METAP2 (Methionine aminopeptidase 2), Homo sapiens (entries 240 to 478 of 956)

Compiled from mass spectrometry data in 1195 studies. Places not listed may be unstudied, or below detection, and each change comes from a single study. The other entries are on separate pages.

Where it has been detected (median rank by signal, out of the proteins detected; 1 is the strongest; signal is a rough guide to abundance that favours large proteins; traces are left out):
- DAOY cells; rank 1400 of 5900 (2 studies, 660 to 2200)
- iPSC-derived myoblasts; rank 1400 of 5700 (1 study)
- SK-HEP-1 cells; rank 1100 of 3600 (1 study)
- differentiated neural progenitor cells; rank 1400 of 5900 (1 study)
- ML-2 cells; rank 1400 of 5800 (1 study)
- MD55A3 cells; rank 1600 of 7700 (1 study)
- PEER cells; rank 1100 of 3400 (1 study)
- KG-1a cells; rank 1400 of 6000 (1 study)
- NCI-H929 cells; rank 1700 of 8500 (1 study)
- AC16 cells (Homo sapiens with Severe acute respiratory syndrome coronavirus 2); rank 1200 of 4400 (1 study)
- SCC61 cells; rank 1100 of 3300 (1 study)
- SK-N-SH cells; rank 1100 of 3300 (1 study)
- tonsil; rank 1300 of 5000 (1 study)
- HFE cells; rank 770 of 1700 (1 study)
- HLE-B3 cells; rank 1300 of 4600 (1 study)
- cartilage chondrocytes; rank 1100 of 3100 (1 study)
- SW480 cells; rank 1600 of 6700 (8 studies, middle half 880 to 2200)
- HGEK-16 gingival keratinocytes (Homo sapiens with Aggregatibacter aphrophilus with Aggregatibacter actinomycetemcomitans); rank 1100 of 3300 (1 study)
- OCI cells; rank 1000 of 2900 (1 study)
- breast cell lines; rank 920 of 2300 (1 study)
- tear fluid; rank 1100 of 3200 (2 studies, 550 to 1600)
- HGEK-16 gingival keratinocytes (Homo sapiens with Aggregatibacter aphrophilus); rank 1100 of 3300 (1 study)
- dermal lymphatic endothelial cells; rank 1300 of 4600 (1 study)
- Merkel cell carcinoma xenograft tumor (Homo sapiens with Mus musculus); rank 2000 of 11000 (1 study)
- Caco-2 cells (Homo sapiens with Severe acute respiratory syndrome coronavirus 2); rank 1400 of 5100 (4 studies, 680 to 3600)
- OV81.2 cells; rank 1600 of 7200 (1 study)
- PNT1A cells; rank 1400 of 5300 (1 study)
- OCI-AML3 cells; rank 1400 of 5100 (2 studies, 1300 to 1400)
- H4 neuroglioma cells; rank 1100 of 3500 (1 study)
- SNU-C5 cells; rank 1700 of 8000 (1 study)
- HMEC-1 cells; rank 1100 of 3300 (1 study)
- exocrine pancreas; rank 1500 of 5800 (2 studies, 1100 to 1900)
- H1299 cells; rank 1700 of 7300 (3 studies, 1200 to 2800)
- HGEK-16 gingival keratinocytes (Homo sapiens with Aggregatibacter actinomycetemcomitans); rank 1100 of 3300 (1 study)
- LP-1 cells; rank 1800 of 8100 (1 study)
- HEK293T cells (Homo sapiens with Severe acute respiratory syndrome coronavirus 2); rank 1400 of 5200 (1 study)
- low-density neutrophils; rank 1100 of 3200 (1 study)
- HEL cells; rank 1500 of 5500 (1 study)
- HGEK-16 gingival keratinocytes; rank 1100 of 3100 (1 study)
- PL-21 cells; rank 1500 of 5700 (1 study)
- HEK293 Flp-In cells; rank 1800 of 8400 (1 study)
- coronary artery smooth muscle cells; rank 1200 of 3600 (2 studies, 1100 to 1300)
- giant cell tumor of bone cells; rank 1700 of 7000 (1 study)
- Calu-3 cells; rank 1700 of 7400 (2 studies, 1400 to 2000)
- NCI-H292 cells; rank 1500 of 6000 (1 study)
- AC16 cells; rank 1600 of 6500 (2 studies, 1300 to 1900)
- HT-1080 cells; rank 1400 of 5000 (5 studies, 800 to 2000)
- iPSC-derived cardiac cells; rank 1700 of 6800 (1 study)
- colorectal cancer organoids; rank 1600 of 6200 (3 studies, 1200 to 2100)
- THP-1 cells; rank 1300 of 4400 (19 studies, middle half 1100 to 1800)
- K562 cells; rank 1500 of 5900 (23 studies, middle half 960 to 2100)
- Hep3B2.1-7 cells; rank 1600 of 6600 (1 study)
- skeletal muscle myotubes; rank 1200 of 3400 (2 studies, 1100 to 1300)
- SEM cells; rank 1800 of 8100 (1 study)
- THP-1 cells (Homo sapiens with Semliki Forest virus); rank 1400 of 4900 (1 study)
- MRC-5 cells (Homo sapiens with Simian adenovirus Y25 with Severe acute respiratory syndrome coronavirus 2); rank 1600 of 5900 (1 study)
- neural stem cells; rank 1900 of 8400 (2 studies, 1400 to 2300)
- glioblastoma primary cells; rank 1100 of 3200 (1 study)
- breast; rank 1600 of 5900 (3 studies, 1200 to 3400)
- HFFF2 cells (Homo sapiens with Human betaherpesvirus 5); rank 1700 of 6800 (1 study)
- COR-L24 cells; rank 1900 of 8500 (1 study)
- luminal progenitor cells; rank 1600 of 5800 (1 study)
- H1944 cells; rank 1100 of 2700 (1 study)
- SUIT-2 cells; rank 1000 of 2500 (1 study)
- cholangiocytes; rank 1800 of 7500 (1 study)
- VCaP cells; rank 1600 of 6300 (2 studies, 1300 to 2000)
- oral squamous cell carcinoma; rank 1400 of 4600 (1 study)
- heart; rank 1400 of 4300 (2 studies, 940 to 1800)
- naive B cells; rank 1200 of 3300 (2 studies)
- 3D bone model; rank 1200 of 3300 (1 study)
- A375R cells; rank 1600 of 5600 (1 study)
- dental pulp stem cells; rank 1400 of 4400 (1 study)
- HD-MB03 cells; rank 1400 of 4300 (2 studies, 1200 to 1500)
- NCI-H1568 cells; rank 1800 of 7200 (1 study)
- induced regulatory T cells; rank 1200 of 3500 (1 study)
- T-ALL cells; rank 1800 of 7500 (1 study)
- soleus muscle; rank 1400 of 4700 (2 studies, 1200 to 1700)
- B cells; rank 1100 of 2900 (3 studies, 140 to 1500)
- HEK293A cells; rank 1400 of 4400 (1 study)
- CD34+ bone marrow cells; rank 1400 of 4100 (1 study)
- ChiPS4 cells; rank 1300 of 3900 (1 study)
- HFE145 cells; rank 1000 of 2400 (1 study)
- retinal pigment epithelium; rank 1800 of 7100 (1 study)
- MFM223 and MDA-MB-231 cells; rank 1800 of 6900 (1 study)
- lymphoblastoid cells; rank 1300 of 3600 (2 studies, 1200 to 1400)
- AML cells; rank 1600 of 5800 (4 studies, 600 to 2600)
- CD8+ T cells; rank 1100 of 2600 (3 studies, 1100 to 1700)
- Huh1 cells; rank 1600 of 5900 (2 studies, 1200 to 2000)
- MEL202 R625G-DEG cells; rank 1900 of 7900 (1 study)
- OPM-2 cells; rank 1900 of 8100 (1 study)
- right atrium; rank 1600 of 5200 (2 studies, 1300 to 1800)
- CD3+ T cells; rank 1200 of 3100 (1 study)
- iPSC-derived astrocytes (Homo sapiens with JC polyomavirus); rank 1900 of 7600 (1 study)
- podocytes; rank 1200 of 2900 (1 study)
- LX-2 cells; rank 1800 of 7300 (2 studies, 1800 to 1900)
- LS180 cells; rank 2300 of 11000 (1 study)
- U251 cells; rank 1600 of 5400 (3 studies, 1400 to 4400)
- MM.1S cells; rank 1600 of 5400 (7 studies, 750 to 2300)
- pericytes (Homo sapiens with Severe acute respiratory syndrome coronavirus 2); rank 1700 of 6500 (1 study)
- skin organoid epidermis; rank 1800 of 7100 (1 study)
- WM239A cells; rank 1800 of 7200 (1 study)
- LOUCY cells; rank 1300 of 3600 (1 study)
- iPSC-derived microglia; rank 1800 of 6500 (3 studies, 1400 to 3100)
- Flp-In T-REx 293 cells; rank 2000 of 8300 (1 study)
- aortic smooth muscle cells; rank 1600 of 5300 (1 study)
- type 1 skeletal muscle fibers; rank 950 of 1900 (1 study)
- glioblastoma cells; rank 1500 of 5000 (6 studies, 970 to 3000)
- iPS cells; rank 1300 of 3400 (5 studies, 560 to 1700)
- pericytes (Homo sapiens with Human immunodeficiency virus 1 with Severe acute respiratory syndrome coronavirus 2); rank 1800 of 6500 (1 study)
- HSMM-C3 cells; rank 1400 of 4100 (1 study)
- NCI-H23 cells; rank 1600 of 5400 (2 studies, 1400 to 1800)
- NLF cells; rank 1300 of 3600 (1 study)
- HEL92.1.7 cells; rank 1700 of 5800 (1 study)
- skin tumor; rank 1800 of 6500 (1 study)
- H226 cells; rank 1200 of 3100 (1 study)
- NB4 cells; rank 1600 of 4900 (2 studies, 1000 to 2100)
- SU-DIPGXIII cells; rank 1100 of 2600 (1 study)
- MKL-1 cells (Homo sapiens with Merkel cell polyomavirus); rank 1400 of 3900 (1 study)
- left atrium; rank 1600 of 5300 (1 study)
- tumor interstitial fluid; rank 1100 of 2200 (1 study)
- PC-3 cells; rank 1600 of 5200 (9 studies, middle half 1100 to 2100)
- iPSC-derived neurons; rank 1800 of 6800 (6 studies, 1400 to 3000)
- U-87 MG cells; rank 1600 of 5200 (4 studies, 1500 to 2000)
- ovarian tumor; rank 1900 of 7300 (3 studies, 1800 to 2700)
- SK-BR-3 cells; rank 1700 of 5700 (2 studies, 1200 to 2200)
- epidermis; rank 1200 of 2600 (1 study)
- SW1463 cells; rank 2100 of 8600 (1 study)
- blood serum; rank 820 of 1300 (1 study)
- conventional CD4+ T cells; rank 1200 of 3000 (1 study)
- HFF-1 cells (Homo sapiens with Monkeypox virus); rank 1200 of 3000 (1 study)
- ME-1 cells; rank 1700 of 5800 (1 study)
- HFF-1 cells; rank 1600 of 4700 (4 studies, 1100 to 2100)
- umbilical cord blood; rank 1100 of 2200 (1 study)
- BxPC-3 cells; rank 1300 of 3400 (2 studies)
- NB1 cells; rank 2100 of 8300 (2 studies, 1800 to 2400)
- anterior lens capsule; rank 1700 of 5500 (1 study)
- pancreatic cancer cells; rank 1800 of 6300 (3 studies, 570 to 2300)
- Huh-7 Lunet cells; rank 1200 of 2700 (1 study)
- regulatory T cells; rank 1300 of 3100 (1 study)
- SiHa cells (Homo sapiens with Human papillomavirus type 16); rank 1400 of 3900 (1 study)
- reticulocytes; rank 780 of 1200 (1 study)
- Huh7 cells (Homo sapiens with SARS coronavirus); rank 1800 of 6500 (1 study)
- HPAC cells; rank 1500 of 4300 (2 studies)
- trophectoderm-like cells; rank 2100 of 8600 (1 study)
- PL45 cells; rank 1100 of 2500 (1 study)
- ARPE-19 cells; rank 2100 of 8300 (1 study)
- activated CD4+ T cells; rank 1400 of 3400 (1 study)
- meibomian gland carcinoma cells; rank 1400 of 3800 (1 study)
- bone marrow; rank 1400 of 3800 (2 studies, 1100 to 1800)
- gingiva; rank 880 of 1400 (1 study)
- NBL-S cells; rank 1500 of 3900 (1 study)
- SK-N-BE(2) cells (Homo sapiens with Human alphaherpesvirus 3); rank 1700 of 5600 (1 study)
- Calu-3 cells (Homo sapiens with Severe acute respiratory syndrome coronavirus 2); rank 2000 of 7400 (4 studies, 1200 to 3100)
- epidermis of skin equivalent; rank 1400 of 3700 (1 study)
- urothelial tumoroids; rank 1500 of 3800 (1 study)
- skin; rank 1400 of 3600 (8 studies, middle half 990 to 2300)
- MCF-7 cells; rank 1600 of 4600 (30 studies, middle half 1300 to 2100)
- TEX cells; rank 2000 of 6800 (1 study)
- cultured cancer cells; rank 2200 of 8300 (1 study)
- 1411H cells; rank 1100 of 2100 (1 study)
- dermal fibroblasts; rank 1700 of 5300 (10 studies, middle half 1500 to 2200)
- differentiated neurons; rank 1400 of 3200 (1 study)
- prostate cancer cells; rank 2000 of 7100 (3 studies, 180 to 5100)
- NCI-H838 cells; rank 1300 of 3100 (1 study)
- skin fibroblasts; rank 1500 of 3900 (8 studies, middle half 1000 to 1700)
- pancreatic neuroendocrine neoplasm; rank 2000 of 7000 (1 study)
- OCI-AML2 cells; rank 1700 of 5200 (2 studies, 1200 to 2300)
- HT-29 cells; rank 2000 of 7100 (6 studies, 510 to 2600)
- HPAF-II cells; rank 1700 of 4900 (1 study)
- Tig120 fibroblasts; rank 1400 of 3500 (1 study)
- RERF-LC-KJ cells; rank 1400 of 3300 (1 study)
- CHME3 cells; rank 1500 of 3800 (1 study)
- iPSC-derived cortical neurons; rank 1700 of 4600 (1 study)
- neurons; rank 1900 of 5800 (1 study)
- osteosarcoma cells; rank 2100 of 7100 (1 study)
- HMC3 cells; rank 2200 of 8100 (2 studies, 2100 to 2300)
- LNCaP AI cells; rank 2000 of 6700 (1 study)
- RCC4 cells; rank 2000 of 6300 (1 study)
- LN-18 cells; rank 1200 of 2300 (1 study)
- pancreatic tumor; rank 2300 of 8200 (2 studies, 2200 to 2300)
- left ventricle myocardium; rank 1300 of 2700 (2 studies, 790 to 1800)
- QH cells; rank 1500 of 3500 (1 study)
- liver; rank 1700 of 4800 (17 studies, middle half 1600 to 2100)
- Hs 578T cells; rank 1900 of 5600 (2 studies, 1600 to 2100)
- melanoma tumor; rank 1300 of 2700 (1 study)
- platelets; rank 1400 of 3100 (5 studies, 430 to 1900)
- myotubes; rank 1500 of 3500 (2 studies, 1200 to 1800)
- neural progenitor cells; rank 2100 of 7300 (3 studies, 1300 to 3100)
- type 2 skeletal muscle fibers; rank 1100 of 1900 (1 study)
- ERα-CALUX cells; rank 1700 of 4700 (1 study)
- Jurkat cells; rank 2000 of 6300 (16 studies, middle half 1500 to 3100)
- double-positive cells; rank 1900 of 5800 (1 study)
- skeletal muscle fibers; rank 1200 of 2400 (5 studies, 530 to 1700)
- NCI-H2030 cells; rank 1900 of 5600 (2 studies, 1300 to 2500)
- WaGa cells (Homo sapiens with Merkel cell polyomavirus); rank 1600 of 4200 (1 study)
- MDA-MB-468 cells; rank 1900 of 5600 (5 studies, 960 to 2300)
- MDA-MB-415 cells; rank 1600 of 4000 (1 study)
- cancer-associated fibroblasts; rank 2100 of 6700 (2 studies, 1600 to 2500)
- brain; rank 1900 of 5700 (2 studies, 1600 to 2200)
- LS1034 cells; rank 2300 of 7900 (1 study)
- pancreatic cancer cell lines; rank 1500 of 3500 (1 study)
- U2OS cells; rank 2000 of 6400 (15 studies, middle half 1900 to 2400)
- HK-2 cells; rank 1700 of 4600 (2 studies, 1400 to 2100)
- CD4+ T cells; rank 1800 of 5200 (4 studies, 950 to 2900)
- nasal epithelium ALI culture (Homo sapiens with Severe acute respiratory syndrome coronavirus 2); rank 1700 of 4300 (1 study)
- TIG-3 cells; rank 2100 of 6700 (1 study)
- Mono-Mac-6 cells; rank 2000 of 6000 (1 study)
- iPSC-derived macrophages; rank 1900 of 5300 (3 studies, 1100 to 2900)
- KM12 cells; rank 1900 of 5500 (2 studies, 1400 to 2500)
- monocytes; rank 1400 of 3000 (3 studies, 1300 to 1600)
- H441 cells; rank 2300 of 7700 (2 studies, 1900 to 2700)
- thymus; rank 1400 of 3100 (1 study)
- SK-MEL-2 cells; rank 2100 of 6600 (1 study)
- pancreas; rank 1700 of 4400 (4 studies, 1700 to 2100)
- nasal epithelium ALI culture; rank 1700 of 4300 (1 study)
- SW1710 cells; rank 1300 of 2500 (1 study)
- HepG2 cells; rank 2000 of 5800 (21 studies, middle half 1800 to 2500)
- blood platelets; rank 1600 of 3700 (2 studies, 1200 to 1900)
- urothelial tumor cells; rank 1600 of 3700 (1 study)
- HFF-1 cells (Homo sapiens with Human betaherpesvirus 5); rank 1900 of 5100 (1 study)
- microglia; rank 2200 of 7200 (1 study)
- bone marrow stromal stem cells; rank 1600 of 3700 (1 study)
- intermediate monocytes; rank 1700 of 4100 (1 study)
- medulloblastoma; rank 2300 of 7700 (2 studies, 2000 to 2600)
- liver sinusoidal endothelial cells; rank 2200 of 6800 (1 study)
- peripheral blood mononuclear cells; rank 2000 of 5900 (5 studies, 970 to 2600)
- bone marrow leukemic blasts; rank 1200 of 2200 (1 study)
- stem cell-derived cardiomyocyte aggregates; rank 1700 of 4000 (1 study)
- HAP1 cells; rank 2200 of 7100 (11 studies, middle half 2100 to 2500)
- alveolar type 2 epithelial cells; rank 1400 of 2600 (1 study)
- HUVEC; rank 2100 of 6300 (6 studies, 1400 to 4500)
- thrombus; rank 1300 of 2300 (1 study)
- colon mucosa; rank 1800 of 4600 (2 studies)
- peripheral blood leukemia cells; rank 2000 of 5600 (3 studies, 1700 to 2000)
- MEG-01 cells; rank 2300 of 7300 (2 studies, 1800 to 2800)
- exocrine pancreas parenchyma; rank 2100 of 5900 (1 study)
- DU145 cells; rank 2100 of 6200 (2 studies, 880 to 3400)
- ABC-1 cells; rank 1600 of 3300 (1 study)
- skeletal muscle; rank 1500 of 3100 (8 studies, middle half 1300 to 1600)